== Wbp2 (WW domain-binding protein 2) in Mus musculus (entries 1 to 165 of 330) ==

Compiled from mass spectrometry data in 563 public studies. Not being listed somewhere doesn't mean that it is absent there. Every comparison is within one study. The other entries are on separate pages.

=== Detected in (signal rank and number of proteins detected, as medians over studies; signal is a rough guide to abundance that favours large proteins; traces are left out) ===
- cancer-associated fibroblasts — no. 520 of 5500 (1 study)
- lens fiber cells — no. 400 of 2300 (1 study)
- pancreatic cancer cells — no. 740 of 7100 (1 study)
- sciatic nerve — no. 820 of 6400 (5 studies, 640 to 1200)
- pluripotent stem cells — no. 870 of 7000 (1 study)
- nucleus pulposus — no. 680 of 4300 (1 study)
- striatum — no. 780 of 5400 (8 studies, middle half 760 to 1300)
- dorsal root ganglion — no. 1100 of 7900 (3 studies, 710 to 2100)
- inhibitory forebrain neurons — no. 740 of 3800 (1 study)
- cortex — no. 790 of 4200 (3 studies, 300 to 1300)
- midbrain — no. 880 of 5100 (1 study)
- Neuro-2a cells — no. 1100 of 7200 (2 studies)
- Hoxb8-derived macrophages — no. 940 of 5100 (2 studies, 910 to 970)
- nucleus accumbens — no. 960 of 5400 (1 study)
- olfactory bulb — no. 940 of 4800 (2 studies, 350 to 1500)
- thymus — no. 1200 of 7800 (3 studies)
- orthotopic ovarian tumor — no. 430 of 930 (1 study)
- primary neurons — no. 1400 of 9200 (1 study)
- frontal cortex — no. 940 of 4200 (3 studies, 400 to 1700)
- hypothalamus — no. 1000 of 5000 (8 studies, middle half 930 to 1300)
- peripheral nerve — no. 810 of 2900 (1 study)
- hippocampal CA pyramidal cell layer — no. 940 of 3800 (1 study)
- C2C12 cells — no. 1200 of 6100 (2 studies, 1000 to 1400)
- motor cortex — no. 700 of 2100 (1 study)
- cerebral cortex — no. 1100 of 5000 (13 studies, middle half 980 to 1600)
- B16 cells — no. 1200 of 5600 (1 study)
- cultured hippocampal neurons — no. 1100 of 4400 (1 study)
- thoracic aorta — no. 1400 of 7900 (1 study)
- neural retina — no. 1300 of 6200 (2 studies, 1000 to 1600)
- brainstem — no. 1200 of 5000 (2 studies, 1100 to 1300)
- neuroblastoma tumor — no. 1600 of 8200 (2 studies, 1300 to 1800)
- dentate gyrus granule cell layer — no. 1100 of 3700 (1 study)
- hippocampal neurons — no. 1500 of 7300 (2 studies, 1300 to 1700)
- prostate — no. 970 of 3100 (2 studies, 960 to 980)
- jejunum — no. 1500 of 7600 (2 studies, 1100 to 1900)
- retina — no. 1200 of 4500 (11 studies, middle half 970 to 1600)
- embryonic cerebral cortex — no. 1400 of 6200 (2 studies, 1200 to 1700)
- renal proximal tubule cells — no. 830 of 2000 (1 study)
- prefrontal cortex — no. 1400 of 5600 (4 studies, 1300 to 1700)
- glomeruli — no. 1800 of 9700 (1 study)
- CGR8 cells — no. 1400 of 6000 (1 study)
- thalamus — no. 1700 of 8800 (1 study)
- cultured microglia — no. 1600 of 7000 (1 study)
- cerebellum — no. 1200 of 4500 (10 studies, middle half 1200 to 1500)
- bone marrow — no. 1500 of 6200 (3 studies, 1300 to 2100)
- spinal cord stem cell cultures — no. 1400 of 4900 (1 study)
- brain — no. 1400 of 5000 (43 studies, middle half 950 to 1600)
- oocytes and preimplantation embryos — no. 990 of 2600 (1 study)
- cardiac outflow tract — no. 1500 of 6200 (1 study)
- lens — no. 1100 of 3100 (2 studies, 1000 to 1100)
- morula — no. 1300 of 4300 (2 studies, 460 to 2100)
- hippocampus — no. 1300 of 4200 (39 studies, middle half 890 to 1600)
- hematopoietic progenitor cells — no. 1600 of 6600 (1 study)
- paw skin — no. 1700 of 6900 (2 studies, 1400 to 1900)
- BMA3.1A7 cells — no. 1500 of 5500 (1 study)
- colon (Mus musculus with Citrobacter rodentium) — no. 1400 of 4700 (1 study)
- MII oocytes — no. 1500 of 5200 (3 studies, 1400 to 1600)
- late 2-cell embryo — no. 1500 of 5200 (2 studies, 1400 to 1600)
- Hepa 1-6 cells — no. 1600 of 6100 (2 studies, 1100 to 2100)
- macrophages — no. 1500 of 5500 (2 studies, 1200 to 1900)
- cortical thymic epithelial cells — no. 1100 of 2900 (1 study)
- neocortex — no. 1500 of 5100 (1 study)
- intestine — no. 1900 of 7600 (3 studies, 1600 to 1900)
- ovary — no. 1800 of 6900 (2 studies, 1600 to 2000)
- urine — no. 990 of 2000 (1 study)
- ventral tegmental area — no. 1300 of 3200 (1 study)
- round spermatids — no. 1700 of 6100 (2 studies, 880 to 2600)
- full-grown oocytes — no. 1400 of 3800 (2 studies, 1200 to 1500)
- medial prefrontal cortex — no. 1100 of 2400 (1 study)
- ear dermis — no. 990 of 2000 (1 study)
- skin fibroblasts — no. 1600 of 5400 (1 study)
- cortical cultures — no. 1500 of 4200 (1 study)
- cerebrospinal fluid — no. 1100 of 2200 (3 studies, 830 to 1100)
- spleen — no. 2000 of 7500 (9 studies, middle half 1800 to 2200)
- microglia — no. 1800 of 6000 (9 studies, middle half 1200 to 2600)
- bone marrow-derived macrophages — no. 1800 of 6300 (6 studies, 820 to 3900)
- intestinal epithelial cells — no. 2000 of 7300 (1 study)
- late 1-cell embryo — no. 1700 of 5200 (2 studies, 1600 to 1800)
- ML-1 cells — no. 2000 of 7000 (1 study)
- mammary tumor cells — no. 1200 of 2800 (2 studies, 1200 to 1300)
- gastrocnemius muscle — no. 1500 of 4100 (3 studies, 1500 to 2200)
- activated B cells — no. 2100 of 7800 (2 studies, 1500 to 2700)
- lung adenocarcinoma cells — no. 1800 of 5500 (1 study)
- reprogrammed hepatocytes — no. 1500 of 3800 (1 study)
- mammary xenograft tumor (Homo sapiens with Mus musculus) — no. 2200 of 8100 (1 study)
- cortical neurons — no. 1700 of 5200 (8 studies, middle half 1300 to 2000)
- forebrain — no. 2100 of 7600 (1 study)
- spinal cord — no. 1400 of 3300 (5 studies, 1100 to 1500)
- embryo — no. 1800 of 5400 (2 studies, 1700 to 1900)
- right atrium — no. 1800 of 5500 (2 studies, 1500 to 2100)
- stomach — no. 2200 of 7700 (3 studies, 1800 to 2900)
- corpus callosum — no. 1800 of 5100 (2 studies, 1500 to 2000)
- back skin dermis — no. 1100 of 1900 (1 study)
- MEF cells — no. 1800 of 5100 (1 study)
- lung tumor — no. 1800 of 5000 (2 studies, 1600 to 1900)
- cortical cultures (Mus musculus with Human alphaherpesvirus 1) — no. 1600 of 4100 (1 study)
- reticulocytes — no. 1100 of 2000 (1 study)
- preosteoclasts — no. 1900 of 5600 (1 study)
- CD4+ T cells — no. 2100 of 7100 (7 studies, 1600 to 4600)
- oocytes — no. 1300 of 2800 (4 studies, 380 to 1600)
- iKras PDAC cells — no. 1800 of 5100 (1 study)
- CD8+ T cells — no. 2100 of 6700 (9 studies, middle half 1800 to 2800)
- podocytes — no. 1900 of 5500 (2 studies, 1400 to 2400)
- saliva — no. 1400 of 2700 (1 study)
- subcutaneous white adipose tissue — no. 2000 of 6100 (3 studies, 2000 to 2500)
- left ventricle — no. 1800 of 4900 (4 studies, 1100 to 2000)
- AML12 cells — no. 1700 of 4100 (3 studies, 1300 to 1800)
- pancreatic epithelial cells — no. 1900 of 5400 (1 study)
- Th17 cells — no. 2100 of 6000 (1 study)
- heart — no. 1800 of 4500 (21 studies, middle half 1400 to 2000)
- right ventricle — no. 1900 of 4900 (3 studies, 1200 to 1900)
- lung fibroblasts — no. 2200 of 7100 (1 study)
- colon — no. 2400 of 8200 (4 studies, 1900 to 3300)
- splenic red pulp macrophages — no. 2200 of 6400 (1 study)
- left atrium — no. 2000 of 5300 (2 studies, 1500 to 2500)
- cortical GFP-negative cells — no. 1700 of 3900 (2 studies, 1400 to 2000)
- pancreas — no. 2400 of 7400 (2 studies, 1700 to 3000)
- gastruloids — no. 2000 of 5000 (1 study)
- kidney — no. 2100 of 5800 (20 studies, middle half 1600 to 2600)
- RAW264.7 cells — no. 2000 of 5100 (4 studies, 560 to 3000)
- EpH4 cells — no. 1200 of 1800 (1 study)
- large intestine — no. 2400 of 7300 (1 study)
- forearm bone — no. 2300 of 6400 (1 study)
- LLC cells — no. 2100 of 5500 (1 study)
- T cells — no. 2200 of 6100 (3 studies, 2100 to 2400)
- liver — no. 2100 of 5300 (62 studies, middle half 1700 to 2700)
- liver-recruited macrophages — no. 2000 of 4600 (1 study)
- heart left ventricle — no. 2000 of 4600 (4 studies, 1300 to 3200)
- astrocytes — no. 2400 of 6800 (2 studies, 1400 to 3400)
- quadriceps muscle — no. 1600 of 3100 (3 studies, 1300 to 1600)
- bone marrow inflammatory monocytes — no. 2400 of 6700 (1 study)
- lung — no. 2300 of 6000 (14 studies, middle half 2000 to 3200)
- adipose tissue — no. 2400 of 6500 (1 study)
- IMG microglial cells — no. 2600 of 7700 (2 studies, 2000 to 3200)
- granulosa cells — no. 1700 of 3200 (1 study)
- aorta — no. 2000 of 4400 (3 studies, 1900 to 2300)
- bEnd.3 cells — no. 2200 of 5300 (2 studies, 1900 to 2400)
- femur — no. 2400 of 6200 (1 study)
- embryonic stem cells — no. 2100 of 5100 (22 studies, middle half 1700 to 2500)
- blastocyst — no. 2000 of 4400 (3 studies, 2000 to 2500)
- calvarial osteoblasts — no. 2100 of 4800 (1 study)
- pelvis — no. 2400 of 6100 (1 study)
- hippocampal graft (Homo sapiens with Mus musculus) — no. 2700 of 7600 (1 study)
- B cells — no. 2400 of 6000 (1 study)
- embryonic fibroblasts — no. 2500 of 6400 (20 studies, middle half 1900 to 2800)
- muscle — no. 1800 of 3500 (1 study)
- MPC3 cells — no. 1600 of 2500 (1 study)
- LM3 cells — no. 2300 of 5800 (1 study)
- cardiomyocytes — no. 2400 of 5800 (2 studies, 1800 to 3000)
- gonadal adipose tissue — no. 2500 of 6400 (1 study)
- naive CD8+ T cells — no. 2200 of 4700 (2 studies, 1400 to 3000)
- 1-cell embryo — no. 1600 of 2500 (1 study)
- pancreatic cancer organoids — no. 2300 of 5100 (1 study)
- BV-2 cells — no. 2700 of 7100 (2 studies, 1400 to 4100)
- lymph node T cells — no. 2700 of 7000 (1 study)
- epididymal white adipose tissue — no. 2400 of 5500 (4 studies, 1900 to 3000)
- natural killer cells — no. 2200 of 4600 (2 studies, 1200 to 3200)
- testis — no. 2500 of 5900 (7 studies, 1500 to 3500)
- kidney tubules — no. 2600 of 6100 (2 studies, 2200 to 2900)
- head — no. 2500 of 5800 (1 study)
- bone marrow neutrophils — no. 2100 of 3800 (2 studies, 1700 to 2400)
- small intestine — no. 2800 of 6900 (1 study)
- kidney glomerulus — no. 3200 of 8800 (1 study)
- cortico-hippocampal neurons — no. 2100 of 3800 (1 study)
- Th2 cells — no. 2900 of 7200 (2 studies, 2300 to 3500)